Title: Arabidopsis thaliana PME16 (Probable pectinesterase/pectinesterase inhibitor 16)

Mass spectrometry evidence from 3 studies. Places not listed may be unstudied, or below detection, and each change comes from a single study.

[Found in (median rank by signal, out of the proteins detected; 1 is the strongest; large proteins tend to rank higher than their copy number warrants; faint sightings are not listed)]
  root  no. 3100 of 4800 (1 study)

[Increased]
  24 h white light vs 0 h (etiolated) — whole seedlings of Arabidopsis thaliana Col-0 grown 3 days in the dark — 1.5× (n=3)
  48 h white light vs 0 h (etiolated) — whole seedlings of Arabidopsis thaliana Col-0 grown 3 days in the dark — 1.6× (n=3)
  96 h white light vs 0 h (etiolated) — whole seedlings of Arabidopsis thaliana Col-0 grown 3 days in the dark — 1.6× (n=3)

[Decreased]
  proUBQ10::sfGFP-MfnG (OMY-producing) vs wild type — roots of 14-day-old Arabidopsis thaliana seedlings grown on MS Gelzan plates — 2× (n=3)

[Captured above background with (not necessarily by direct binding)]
  pri-miR159a stem-loop RNA pull-down vs empty beads — streptavidin bead pull-downs of nucleoplasmic extracts from aerial parts of 14-day-old Arabidopsis thaliana Col-0 plants — 3.2× (n=4)